**Adam32 – ADAM metallopeptidase domain 32, Rattus norvegicus**

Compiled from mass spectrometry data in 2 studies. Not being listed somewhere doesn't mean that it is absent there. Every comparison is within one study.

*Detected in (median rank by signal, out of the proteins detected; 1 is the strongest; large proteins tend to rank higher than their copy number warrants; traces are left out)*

* spermatids; rank 700 of 4200 (1 study)
* spermatocytes; rank 810 of 4300 (1 study)
* testis; rank 3300 of 5600 (1 study)